== YTHDF1, YTH domain-containing family protein 1 in Homo sapiens (entries 1 to 239 of 479) ==

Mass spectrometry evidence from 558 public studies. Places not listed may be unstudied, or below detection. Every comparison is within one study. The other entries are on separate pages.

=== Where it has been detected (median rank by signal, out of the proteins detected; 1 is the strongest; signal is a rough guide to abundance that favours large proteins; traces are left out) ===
• VCaP cells	rank 610 of 7100 (1 study)
• trophectoderm-like cells	rank 1100 of 8600 (1 study)
• Flp-In T-REx 293 cells	rank 1100 of 8300 (1 study)
• lymphoma cell lines	rank 1200 of 9100 (1 study)
• urothelial tumor cells	rank 840 of 3700 (1 study)
• 143B cells	rank 990 of 4500 (1 study)
• pluripotent stem cells	rank 1100 of 5600 (1 study)
• urothelial tumoroids	rank 920 of 3800 (1 study)
• H460 cells	rank 1200 of 6500 (1 study)
• SEM cells	rank 1400 of 8100 (1 study)
• C-28/I2 cells	rank 1100 of 3800 (1 study)
• LS1034 cells	rank 1600 of 7900 (1 study)
• OECM-1 cells	rank 1500 of 6700 (1 study)
• BE(2)-C cells	rank 1400 of 5400 (2 studies, 1100 to 1700)
• OCI cells	rank 1000 of 2900 (1 study)
• pancreatic cancer cells	rank 1600 of 7000 (2 studies, 1300 to 2000)
• ACH-3P cells	rank 1000 of 2600 (1 study)
• T-ALL cells	rank 1800 of 7500 (1 study)
• hESC-derived organoids	rank 1800 of 7200 (1 study)
• TIG-3 cells	rank 1700 of 6700 (1 study)
• AGS cells	rank 1600 of 5300 (3 studies, 1100 to 2800)
• NLF cells	rank 1300 of 3600 (1 study)
• BT-20 cells	rank 1700 of 6000 (2 studies)
• Calu-3 cells (Homo sapiens with Severe acute respiratory syndrome coronavirus 2)	rank 1900 of 7400 (4 studies, 1300 to 2300)
• HK-2 cells (Homo sapiens with Severe acute respiratory syndrome coronavirus 2)	rank 1500 of 4300 (1 study)
• mammary epithelial and breast cancer cell lines	rank 1500 of 4300 (1 study)
• IMR-32 cells	rank 1300 of 3200 (1 study)
• Calu-3 cells	rank 2000 of 7400 (2 studies, 1700 to 2400)
• MD55A3 cells	rank 2100 of 7700 (1 study)
• HMy2.C1R cells	rank 2100 of 7700 (1 study)
• MOLT-4 cells	rank 1800 of 5600 (2 studies, 1200 to 2400)
• SK-BR-3 cells	rank 1900 of 5700 (2 studies, 960 to 2800)
• HCC1937 cells	rank 1600 of 4100 (1 study)
• aortic smooth muscle cells	rank 1900 of 5300 (1 study)
• BeWo b30 cells	rank 1600 of 4000 (1 study)
• Ewing sarcoma cells	rank 2200 of 7300 (1 study)
• SW1990 cells	rank 2200 of 7000 (1 study)
• colorectal cancer organoids	rank 2100 of 6200 (3 studies, 930 to 2900)
• K029A cells	rank 2200 of 6600 (1 study)
• LM2 cells	rank 2400 of 7400 (1 study)
• head and neck squamous cell carcinoma tumor	rank 2700 of 9200 (1 study)
• Huh7 cells (Homo sapiens with Severe acute respiratory syndrome coronavirus 2)	rank 2100 of 5900 (2 studies, 1300 to 3000)
• KM12 cells	rank 2100 of 5500 (2 studies, 1300 to 2900)
• Mast97 cells	rank 2600 of 8700 (1 study)
• dermal microvascular endothelial cells	rank 2400 of 6700 (2 studies, 500 to 4200)
• U2OS cells	rank 2200 of 5900 (16 studies, middle half 1700 to 2900)
• placental villi	rank 1600 of 3200 (1 study)
• SK-MEL-147 cells	rank 2600 of 8000 (1 study)
• Flp-In 293 cells	rank 2500 of 7700 (1 study)
• BT-474 cells	rank 2200 of 5800 (4 studies, 1800 to 3000)
• BLM cells	rank 2600 of 7700 (1 study)
• SK-OV-3 cells	rank 1800 of 3900 (1 study)
• SU-DIPGXIII cells	rank 1500 of 2600 (1 study)
• telencephalic organoids	rank 2300 of 5900 (1 study)
• BT40 cells	rank 2100 of 4600 (1 study)
• Caco-2 cells	rank 2100 of 4900 (4 studies, 580 to 3600)
• MAST109 cells	rank 2900 of 8700 (1 study)
• stem cell-derived islets	rank 2100 of 4700 (1 study)
• stem cell-derived cerebral organoids	rank 2300 of 5600 (1 study)
• U1 cells (Homo sapiens with Human immunodeficiency virus 1)	rank 2500 of 6400 (1 study)
• A549 cells (Homo sapiens with Influenza A virus)	rank 2900 of 8600 (3 studies, 2400 to 3300)
• cholangiocytes	rank 2700 of 7500 (1 study)
• ABC-1 cells	rank 1800 of 3300 (1 study)
• iPSC-derived neurons	rank 2500 of 6600 (3 studies, 2400 to 2700)
• placental villi (Homo sapiens with Zika virus)	rank 1800 of 3200 (1 study)
• HGEK-16 gingival keratinocytes	rank 1700 of 3100 (1 study)
• SNU-C5 cells (Homo sapiens with Escherichia coli)	rank 3000 of 9100 (1 study)
• MM.1S cells	rank 2600 of 6800 (5 studies, 2100 to 3600)
• N/TERT-1 keratinocytes	rank 2600 of 6900 (1 study)
• HaCaT cells (Homo sapiens with Human alphaherpesvirus 1)	rank 2400 of 5800 (1 study)
• liver spheroids	rank 2400 of 5900 (1 study)
• 451Lu cells	rank 2000 of 4000 (1 study)
• NCI-H2030 cells	rank 2400 of 5600 (2 studies, 2100 to 2600)
• NCI-H660 cells	rank 3100 of 9500 (1 study)
• MDA-MB-415 cells	rank 2000 of 4000 (1 study)
• NCI-H1975 cells	rank 2900 of 7900 (1 study)
• neurons	rank 2500 of 5800 (1 study)
• HaCaT cells	rank 3000 of 8400 (3 studies, 2300 to 5500)
• pluripotent stem cell-derived neurons	rank 2100 of 4100 (1 study)
• SK-N-BE(2) cells (Homo sapiens with Human alphaherpesvirus 3)	rank 2500 of 5600 (1 study)
• PC-3 cells	rank 2700 of 6600 (8 studies, middle half 2000 to 3700)
• SNU-C5 cells	rank 3000 of 8000 (1 study)
• THP-1 cells	rank 2600 of 6200 (6 studies, 2000 to 3900)
• AC16 cells (Homo sapiens with Severe acute respiratory syndrome coronavirus 2)	rank 2200 of 4400 (1 study)
• NT2-D1 cells	rank 2400 of 5000 (1 study)
• HGEK-16 gingival keratinocytes (Homo sapiens with Aggregatibacter aphrophilus)	rank 1900 of 3300 (1 study)
• HEK293 cells	rank 2800 of 7000 (27 studies, middle half 2100 to 4000)
• dermal fibroblasts	rank 2600 of 5800 (3 studies, 1100 to 3200)
• PSN1 cells	rank 3200 of 8900 (1 study)
• NBL-S cells	rank 2100 of 3900 (1 study)
• KCNR cells	rank 3200 of 8700 (1 study)
• glioblastoma stem cells	rank 2000 of 3400 (1 study)
• WPMY-1 cells	rank 1900 of 3100 (1 study)
• A431 cells	rank 3100 of 7900 (3 studies, 2200 to 3900)
• HGEK-16 gingival keratinocytes (Homo sapiens with Aggregatibacter aphrophilus with Aggregatibacter actinomycetemcomitans)	rank 2000 of 3300 (1 study)
• HEK293 Flp-In cells	rank 3200 of 8400 (1 study)
• OE33 cells	rank 2400 of 4600 (2 studies, 1900 to 2900)
• cancer cell lines	rank 2900 of 6900 (2 studies, 1700 to 4100)
• BT-549 cells	rank 2700 of 6100 (2 studies, 2300 to 3200)
• KM12L4a cells	rank 2600 of 5600 (1 study)
• HFFF2 cells (Homo sapiens with Human betaherpesvirus 5)	rank 2900 of 6800 (1 study)
• 293T cells (Homo sapiens with Severe acute respiratory syndrome coronavirus 2)	rank 3100 of 7600 (1 study)
• iPSC-derived cardiomyocytes	rank 3300 of 8600 (2 studies, 1400 to 5200)
• SK-MEL-239 cells	rank 2400 of 4700 (1 study)
• differentiated neural progenitor cells	rank 2700 of 5900 (1 study)
• ERα-CALUX cells	rank 2500 of 4700 (1 study)
• T24 cells	rank 3200 of 7700 (2 studies, 2500 to 3800)
• U251 cells	rank 2900 of 6600 (2 studies, 2500 to 3400)
• RKO cells	rank 2900 of 6600 (4 studies, 1700 to 4500)
• iPSC-derived microglia	rank 2900 of 6500 (1 study)
• N/TERT keratinocytes	rank 2500 of 4700 (1 study)
• naive pluripotent stem cells	rank 2400 of 4300 (1 study)
• SKOV3-IP1 cells	rank 2900 of 6300 (1 study)
• HCT-15 cells	rank 2800 of 5900 (2 studies, 2200 to 3400)
• HMC3 cells	rank 3300 of 8100 (2 studies, 2500 to 4000)
• 293T cells	rank 3200 of 7600 (1 study)
• NALM-6 cells	rank 3300 of 8100 (1 study)
• Caco-2 cells (Homo sapiens with Severe acute respiratory syndrome coronavirus 2)	rank 2600 of 5100 (4 studies, 2000 to 3200)
• MCF7 and T47D cells	rank 3200 of 7400 (1 study)
• HPAC cells	rank 2900 of 6100 (1 study)
• iPSC-derived astrocytes (Homo sapiens with JC polyomavirus)	rank 3200 of 7600 (1 study)
• SET-2 cells	rank 2800 of 5900 (1 study)
• CCRF-CEM cells	rank 2200 of 3600 (1 study)
• ECRF24 cells	rank 2100 of 3300 (1 study)
• urinary bladder	rank 2500 of 4600 (1 study)
• A375 cells	rank 2900 of 6200 (6 studies, 1300 to 4000)
• double-positive cells	rank 2800 of 5800 (1 study)
• Merkel cell carcinoma xenograft tumor (Homo sapiens with Mus musculus)	rank 3900 of 11000 (1 study)
• LNCaP AI cells	rank 3100 of 6700 (1 study)
• neural progenitor cells	rank 3200 of 7300 (3 studies, 3200 to 4200)
• HEK293T cells	rank 3000 of 6400 (23 studies, middle half 2400 to 3600)
• MDA-MB-231 cells	rank 2900 of 5700 (19 studies, middle half 2100 to 3300)
• blood outgrowth endothelial cells	rank 3500 of 8300 (1 study)
• cultured breast cell line	rank 3200 of 6900 (1 study)
• AC16 cells	rank 3100 of 6500 (2 studies, 2400 to 3700)
• UT-7 cells	rank 2900 of 5900 (1 study)
• KG-1a cells	rank 3000 of 6000 (1 study)
• HT-29 cells	rank 3200 of 7100 (6 studies, 1000 to 4100)
• endothelial colony forming cells	rank 3500 of 8300 (1 study)
• HepG2 cells	rank 3400 of 7800 (12 studies, middle half 3100 to 4000)
• HCT116 cells	rank 3200 of 6700 (19 studies, middle half 2400 to 3500)
• RCC4 cells	rank 3100 of 6300 (1 study)
• SW620 cells	rank 3200 of 6700 (4 studies, 2400 to 3800)
• OVCAR-8 cells	rank 3200 of 6600 (1 study)
• MCF-7 cells	rank 3000 of 6100 (22 studies, middle half 2200 to 4000)
• embryonic stem cells	rank 3300 of 7200 (5 studies, 2400 to 3700)
• U937 cells	rank 2800 of 5400 (6 studies, 1200 to 4400)
• K562 cells	rank 3200 of 6900 (14 studies, middle half 2900 to 3900)
• luminal progenitor cells	rank 3000 of 5800 (1 study)
• urothelial cells	rank 3400 of 7500 (1 study)
• lung endothelial cells	rank 3600 of 8500 (1 study)
• HL-60 cells	rank 3000 of 5700 (3 studies, 2100 to 3600)
• MDA-MB-231-LM2 cells	rank 2900 of 5600 (1 study)
• renal proximal tubular epithelial cells (Homo sapiens with BK polyomavirus)	rank 3400 of 7500 (1 study)
• NCI-H929 cells	rank 3600 of 8500 (1 study)
• 22Rv1 cells	rank 3000 of 5900 (4 studies, 2500 to 4400)
• induced pluripotent stem cells	rank 3500 of 7700 (15 studies, middle half 2400 to 4200)
• RERF-LC-KJ cells	rank 2300 of 3300 (1 study)
• aortic endothelial cells	rank 3700 of 8600 (1 study)
• brain endothelial cells	rank 3700 of 8500 (1 study)
• SK-N-BE(2)-C cells	rank 2700 of 4700 (1 study)
• SK-N-BE(2) cells	rank 3200 of 6600 (2 studies, 2700 to 3700)
• CuFi-5 cells	rank 2400 of 3700 (1 study)
• HBEC3-KT cells	rank 2700 of 4600 (1 study)
• PEER cells	rank 2300 of 3400 (1 study)
• T-REx-293 cells	rank 3400 of 7100 (2 studies, 2300 to 4500)
• ARPE-19 cells	rank 3700 of 8300 (1 study)
• LS180 cells	rank 4200 of 11000 (1 study)
• A549 cells	rank 3400 of 7200 (19 studies, middle half 2700 to 3900)
• kidney endothelial cells	rank 3700 of 8500 (1 study)
• Hs 578T cells	rank 3000 of 5500 (1 study)
• urothelial cells (Homo sapiens with BK polyomavirus)	rank 3500 of 7500 (1 study)
• HAP1 cells	rank 3400 of 7100 (10 studies, middle half 3200 to 3600)
• craniopharyngioma	rank 2400 of 3600 (1 study)
• iPSC-derived neuronal cells	rank 3600 of 7600 (1 study)
• Huh7 cells	rank 3500 of 7400 (9 studies, middle half 3000 to 4100)
• SK-MEL-2 cells	rank 3300 of 6600 (1 study)
• A-498 cells	rank 3500 of 7400 (1 study)
• liver endothelial cells	rank 3700 of 8400 (1 study)
• EA.hy926 cells	rank 3600 of 7900 (2 studies, 2000 to 5300)
• MCF10A cells	rank 3500 of 7300 (4 studies, 1900 to 4400)
• Ramos cells	rank 3400 of 6700 (2 studies, 2400 to 4300)
• SH-SY5Y cells	rank 3600 of 7500 (12 studies, middle half 3000 to 4100)
• glioma stem cells	rank 3800 of 8500 (2 studies, 3600 to 3900)
• THP-1 macrophages	rank 3000 of 5200 (2 studies, 2900 to 3100)
• soleus muscle	rank 3100 of 5800 (1 study)
• cortical organoids	rank 3000 of 5400 (2 studies, 2600 to 3500)
• cerebral organoids	rank 3500 of 7200 (4 studies, 2200 to 3600)
• COR-L24 cells	rank 3800 of 8500 (1 study)
• JHOC-5 cells	rank 3400 of 6900 (2 studies)
• HFFF2 cells	rank 3400 of 6700 (1 study)
• OCI-Ly1 cells	rank 3700 of 7900 (1 study)
• temporal cortex	rank 3000 of 5300 (1 study)
• neuroblastoma cells	rank 2600 of 3800 (1 study)
• cardiac endothelial cells	rank 3800 of 8400 (1 study)
• OPM-2 cells	rank 3700 of 8100 (1 study)
• coronary artery smooth muscle cells	rank 2700 of 4000 (1 study)
• diffuse intrinsic pontine glioma cells	rank 2700 of 4100 (1 study)
• renal proximal tubular epithelial cells	rank 3600 of 7500 (1 study)
• SW480 cells	rank 3500 of 6900 (7 studies, 2300 to 4900)
• naive T cells	rank 3100 of 5400 (1 study)
• prostate cancer cells	rank 3800 of 8400 (2 studies, 3100 to 4600)
• A2780 cells	rank 3700 of 7600 (2 studies, 2600 to 4700)
• bronchial epithelial cells	rank 3100 of 5500 (1 study)
• CD34+ hematopoietic stem/progenitor cells	rank 3500 of 7000 (1 study)
• colorectal tumor	rank 3800 of 8000 (2 studies, 3400 to 4200)
• ME-1 cells	rank 3200 of 5800 (1 study)
• Jurkat cells	rank 3400 of 6500 (13 studies, middle half 2800 to 4300)
• IMR-90 cells	rank 3700 of 7500 (1 study)
• induced hepatocytes	rank 3300 of 5900 (1 study)
• GSC456 glioblastoma stem cells	rank 3600 of 7000 (1 study)
• NB1 cells	rank 3900 of 8300 (2 studies, 3800 to 4000)
• iPSC-derived cardiac cells	rank 3500 of 6800 (1 study)
• A673 cells	rank 3400 of 6300 (1 study)
• iPSC-derived dopaminergic neurons	rank 4000 of 8800 (1 study)
• SaOS-2 cells	rank 3200 of 5400 (2 studies, 2600 to 3700)
• Kasumi-1 cells	rank 3100 of 5200 (2 studies, 2600 to 3600)
• LPS141 cells	rank 3500 of 6600 (1 study)
• memory T cells	rank 3200 of 5500 (1 study)
• T47D cells	rank 3300 of 5600 (5 studies, 1700 to 4400)
• LP-1 cells	rank 4000 of 8100 (1 study)
• AML cells	rank 3400 of 6200 (2 studies, 3400 to 3500)
• HUVEC	rank 3800 of 7500 (4 studies, 3700 to 4800)
• PL-21 cells	rank 3300 of 5700 (1 study)
• JJN-3 cells	rank 4100 of 8400 (1 study)
• NCI-H292 cells	rank 3400 of 6000 (1 study)
• SUM159PT cells	rank 3300 of 5600 (3 studies, 3100 to 3400)
• bronchial epithelial cells (Homo sapiens with Severe acute respiratory syndrome-related coronavirus)	rank 3300 of 5400 (1 study)
• HUVEC-CS cells	rank 3400 of 5900 (1 study)
• AsPC-1 cells	rank 3600 of 6700 (1 study)
• sperm	rank 3100 of 5000 (1 study)
• A549 cells (Homo sapiens with Severe acute respiratory syndrome coronavirus 2)	rank 3400 of 6000 (2 studies, 3000 to 3900)
• WM239A cells	rank 3800 of 7200 (1 study)
• 1321N1 cells	rank 4600 of 11000 (1 study)
• MelJuSo cells	rank 3600 of 6700 (1 study)
• pericytes	rank 3600 of 6500 (1 study)
• cerebral cortex	rank 3300 of 5500 (1 study)
• retinal pigment epithelium	rank 3800 of 7100 (1 study)
• Huh7 cells (Homo sapiens with SARS coronavirus)	rank 3600 of 6500 (1 study)